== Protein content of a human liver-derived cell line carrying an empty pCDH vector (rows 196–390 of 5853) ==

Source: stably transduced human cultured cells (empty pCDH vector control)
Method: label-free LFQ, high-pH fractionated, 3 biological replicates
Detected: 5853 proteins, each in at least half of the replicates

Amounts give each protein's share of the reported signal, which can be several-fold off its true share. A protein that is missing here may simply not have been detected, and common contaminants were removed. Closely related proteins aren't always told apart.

PCBP2, Poly(rC)-binding protein 2	0.099%
TARS1, Threonine--tRNA ligase 1, cytoplasmic	0.098%
TXNDC5, Thioredoxin domain-containing protein 5	0.098%
CKB, Creatine kinase B-type	0.098%
RPL9, Large ribosomal subunit protein uL6	0.097%
SF3B1, Splicing factor 3B subunit 1	0.095%
HMGB1/HMGB1P1, High mobility group protein B1	0.095%
PHB2, Prohibitin-2	0.095%
RPL18, Large ribosomal subunit protein eL18	0.094%
CYB5B, Cytochrome b5 type B	0.094%
COPB1, Coatomer subunit beta	0.094%
EEF1D, Elongation factor 1-delta	0.093%
EIF3B, Eukaryotic translation initiation factor 3 subunit B	0.093%
ACLY, ATP-citrate synthase	0.093%
RPL5, Large ribosomal subunit protein uL18	0.092%
HSPH1, Heat shock protein 105 kDa	0.091%
CAND1, Cullin-associated NEDD8-dissociated protein 1	0.09%
NARS1, Asparagine--tRNA ligase, cytoplasmic	0.09%
RPS2, Small ribosomal subunit protein uS5	0.089%
RPL10A, Large ribosomal subunit protein uL1	0.088%
RPL7A, Large ribosomal subunit protein eL8	0.088%
UGDH, UDP-glucose 6-dehydrogenase	0.087%
STRAP, Serine-threonine kinase receptor-associated protein	0.087%
ARF1/ARF3, ADP-ribosylation factor 1	0.087%
PRDX3, Thioredoxin-dependent peroxide reductase, mitochondrial	0.086%
RARS1, Arginine--tRNA ligase, cytoplasmic	0.085%
VIM, Vimentin	0.085%
GLUD1, Glutamate dehydrogenase 1, mitochondrial	0.085%
IPO7, Importin-7	0.084%
SLC3A2, Amino acid transporter heavy chain SLC3A2	0.084%
RPS13, Small ribosomal subunit protein uS15	0.084%
TAGLN2, Transgelin-2	0.084%
ST13/ST13P5/ST13P4, Hsc70-interacting protein	0.083%
NAP1L1, Nucleosome assembly protein 1-like 1	0.083%
HSD17B10, 3-hydroxyacyl-CoA dehydrogenase type-2	0.083%
FUBP1, Far upstream element-binding protein 1	0.083%
AKR1C1, Aldo-keto reductase family 1 member C1	0.082%
ERP29, Endoplasmic reticulum resident protein 29	0.082%
NASP, Nuclear autoantigenic sperm protein	0.082%
PTGES3, Prostaglandin E synthase 3	0.081%
RPL8, Large ribosomal subunit protein uL2	0.081%
CSTB, Cystatin-B	0.081%
NUDC, Nuclear migration protein nudC	0.081%
RPL32, Large ribosomal subunit protein eL32	0.081%
ACSL4, Long-chain-fatty-acid--CoA ligase 4	0.081%
PCNA, Proliferating cell nuclear antigen	0.08%
ZMPSTE24, CAAX prenyl protease 1 homolog	0.08%
IGF2BP1, Insulin-like growth factor 2 mRNA-binding protein 1	0.08%
PRDX5, Peroxiredoxin-5, mitochondrial	0.079%
IQGAP1, Ras GTPase-activating-like protein IQGAP1	0.079%
NONO, Non-POU domain-containing octamer-binding protein	0.079%
PDLIM1, PDZ and LIM domain protein 1	0.079%
DDX3X/DDX3Y, ATP-dependent RNA helicase DDX3X	0.078%
ACAT2, Acetyl-CoA acetyltransferase, cytosolic	0.078%
PARP1, Poly [ADP-ribose] polymerase 1	0.078%
MVP, Major vault protein	0.078%
PPP1CA, Serine/threonine-protein phosphatase PP1-alpha catalytic subunit	0.077%
MARS1, Methionine--tRNA ligase, cytoplasmic	0.077%
PYCR1, Pyrroline-5-carboxylate reductase 1, mitochondrial	0.077%
NME1, Nucleoside diphosphate kinase A	0.076%
VDAC2, Non-selective voltage-gated ion channel VDAC2	0.076%
PHGDH, D-3-phosphoglycerate dehydrogenase	0.076%
GART, Trifunctional purine biosynthetic protein adenosine-3	0.076%
COPG1, Coatomer subunit gamma-1	0.076%
ABCD3, ATP-binding cassette sub-family D member 3	0.075%
H1-3, Histone H1.3	0.075%
COPB2, Coatomer subunit beta'	0.075%
TUBB2B, Tubulin beta-2B chain	0.075%
RPS6, Small ribosomal subunit protein eS6	0.075%
TMPO, Lamina-associated polypeptide 2, isoform alpha	0.074%
PON2, Serum paraoxonase/arylesterase 2	0.074%
RANBP2, E3 SUMO-protein ligase RanBP2	0.073%
WDR1, WD repeat-containing protein 1	0.073%
C1QBP, Complement component 1 Q subcomponent-binding protein, mitochondrial	0.073%
FKBP4, Peptidyl-prolyl cis-trans isomerase FKBP4	0.073%
NNMT, Nicotinamide N-methyltransferase	0.073%
HSPB1, Heat shock protein beta-1	0.072%
RPS14, Small ribosomal subunit protein uS11	0.072%
SF3B3, Splicing factor 3B subunit 3	0.072%
PHB1, Prohibitin 1	0.072%
PRPF8, Pre-mRNA-processing-splicing factor 8	0.072%
VARS1, Valine--tRNA ligase	0.072%
SRSF1, Serine/arginine-rich splicing factor 1	0.071%
EIF3A, Eukaryotic translation initiation factor 3 subunit A	0.071%
CAD, Multifunctional protein CAD	0.07%
EIF2S1, Eukaryotic translation initiation factor 2 subunit 1	0.07%
ACAT1, Acetyl-CoA acetyltransferase, mitochondrial	0.07%
MAGEA4, Melanoma-associated antigen 4	0.07%
GSTM3, Glutathione S-transferase Mu 3	0.07%
TPR, Nucleoprotein TPR	0.07%
SUB1, Activated RNA polymerase II transcriptional coactivator p15	0.069%
PRDX4, Peroxiredoxin-4	0.069%
CALU, Calumenin	0.069%
ARCN1, Coatomer subunit delta	0.069%
MCM3, DNA replication licensing factor MCM3	0.069%
USO1, General vesicular transport factor p115	0.069%
DARS1, Aspartate--tRNA ligase, cytoplasmic	0.069%
CAPZA1, F-actin-capping protein subunit alpha-1	0.068%
PLIN3, Perilipin-3	0.068%
CTNND1, Catenin delta-1	0.068%
ALDH18A1, Delta-1-pyrroline-5-carboxylate synthase	0.067%
ANXA1, Annexin A1	0.067%
PSMA7, Proteasome subunit alpha type-7	0.067%
DDX1, ATP-dependent RNA helicase DDX1	0.067%
CSDE1, Cold shock domain-containing protein E1	0.067%
PDCD6IP, Programmed cell death 6-interacting protein	0.067%
IGF2R, Cation-independent mannose-6-phosphate receptor	0.067%
SLC25A3, Solute carrier family 25 member 3	0.066%
RPS26/RPS26P11, Small ribosomal subunit protein eS26	0.066%
GARS1, Glycine--tRNA ligase	0.066%
PRPF19, Pre-mRNA-processing factor 19	0.066%
BANF1, Barrier-to-autointegration factor	0.065%
TALDO1, Transaldolase	0.065%
PAICS, Bifunctional phosphoribosylaminoimidazole carboxylase/phosphoribosylaminoimidazole succinocarboxamide synthetase	0.065%
YWHAQ, 14-3-3 protein theta	0.065%
EFTUD2, 116 kDa U5 small nuclear ribonucleoprotein component	0.065%
HDLBP, Vigilin	0.065%
XPO1, Exportin-1	0.065%
CA2, Carbonic anhydrase 2	0.064%
AGPS, Alkyldihydroxyacetonephosphate synthase, peroxisomal	0.064%
TMSB4X, Thymosin beta-4	0.064%
RNH1, Ribonuclease inhibitor	0.064%
HNRNPD, Heterogeneous nuclear ribonucleoprotein D0	0.063%
RPL27A, Large ribosomal subunit protein uL15	0.063%
ACO2, Aconitate hydratase, mitochondrial	0.063%
FH, Fumarate hydratase, mitochondrial	0.063%
SOD1, Superoxide dismutase [Cu-Zn]	0.063%
RPL17, Large ribosomal subunit protein uL22	0.063%
DDX5, Probable ATP-dependent RNA helicase DDX5	0.063%
UBE2N/UBE2NL, Ubiquitin-conjugating enzyme E2 N	0.063%
PSMD1, 26S proteasome non-ATPase regulatory subunit 1	0.063%
IARS1, Isoleucine--tRNA ligase, cytoplasmic	0.062%
PAH, Phenylalanine-4-hydroxylase	0.062%
EIF3I, Eukaryotic translation initiation factor 3 subunit I	0.062%
CCDC162P, Coiled-coil domain-containing protein 162	0.062%
EIF6, Eukaryotic translation initiation factor 6	0.062%
SLC25A5, ADP/ATP translocase 2	0.062%
PSMD11, 26S proteasome non-ATPase regulatory subunit 11	0.062%
MPST, 3-mercaptopyruvate sulfurtransferase	0.061%
PSMC2, 26S proteasome regulatory subunit 7	0.061%
RPS19, Small ribosomal subunit protein eS19	0.061%
SQOR, Sulfide:quinone oxidoreductase, mitochondrial	0.061%
PSMA4, Proteasome subunit alpha type-4	0.06%
RPS20, Small ribosomal subunit protein uS10	0.06%
ABCE1, ATP-binding cassette sub-family E member 1	0.06%
GOT2, Aspartate aminotransferase, mitochondrial	0.059%
LARS1, Leucine--tRNA ligase, cytoplasmic	0.059%
ILF2, Interleukin enhancer-binding factor 2	0.058%
SDHA, Succinate dehydrogenase [ubiquinone] flavoprotein subunit, mitochondrial	0.058%
TPM3, Tropomyosin alpha-3 chain	0.058%
SARS1, Serine--tRNA ligase, cytoplasmic	0.058%
IDH2, Isocitrate dehydrogenase [NADP], mitochondrial	0.058%
MRPL27, Large ribosomal subunit protein bL27m	0.058%
OLA1, Obg-like ATPase 1	0.058%
MYL6, Myosin light polypeptide 6	0.058%
DHX15, ATP-dependent RNA helicase DHX15	0.058%
G3BP1, Ras GTPase-activating protein-binding protein 1	0.058%
EZR, Ezrin	0.058%
H3C1/H3-4/H3-3A, Histone H3.1	0.058%
CYCS, Cytochrome c	0.058%
USP14, Ubiquitin carboxyl-terminal hydrolase 14	0.058%
DBI, Acyl-CoA-binding protein	0.057%
ERH, Enhancer of rudimentary homolog	0.057%
PSMA5, Proteasome subunit alpha type-5	0.057%
NUMA1, Nuclear mitotic apparatus protein 1	0.057%
RTCB, RNA-splicing ligase RtcB homolog	0.057%
NHERF1, Na(+)/H(+) exchange regulatory cofactor NHE-RF1	0.056%
BASP1, Brain acid soluble protein 1	0.056%
MAT2A, S-adenosylmethionine synthase isoform type-2	0.056%
ACADM, Medium-chain specific acyl-CoA dehydrogenase, mitochondrial	0.056%
SEPTIN2, Septin-2	0.056%
EPB41L2, Band 4.1-like protein 2	0.056%
CBS, Cystathionine beta-synthase	0.056%
TRAP1, Heat shock protein 75 kDa, mitochondrial	0.056%
GFPT1, Glutamine--fructose-6-phosphate aminotransferase [isomerizing] 1	0.056%
RPL22, Large ribosomal subunit protein eL22	0.056%
QARS1, Glutamine--tRNA ligase	0.056%
CNN3, Calponin-3	0.056%
H1-5, Histone H1.5	0.056%
GSPT1, Eukaryotic peptide chain release factor GTP-binding subunit ERF3A	0.056%
RPL23, Large ribosomal subunit protein uL14	0.055%
PPP2R1A, Serine/threonine-protein phosphatase 2A 65 kDa regulatory subunit A alpha isoform	0.055%
CTNNA1, Catenin alpha-1	0.055%
RAB11B, Ras-related protein Rab-11B	0.055%
EIF4A3, Eukaryotic initiation factor 4A-III	0.055%
GLG1, Golgi apparatus protein 1	0.055%
FABP5, Fatty acid-binding protein 5	0.055%
SF3B2, Splicing factor 3B subunit 2	0.055%
ACO1, Cytoplasmic aconitate hydratase	0.054%
PSMC3, 26S proteasome regulatory subunit 6A	0.054%
CAPZB, F-actin-capping protein subunit beta	0.054%
EEA1, Early endosome antigen 1	0.054%
STOML2, Stomatin-like protein 2, mitochondrial	0.053%
SHMT2, Serine hydroxymethyltransferase, mitochondrial	0.053%
PSMB1, Proteasome subunit beta type-1	0.053%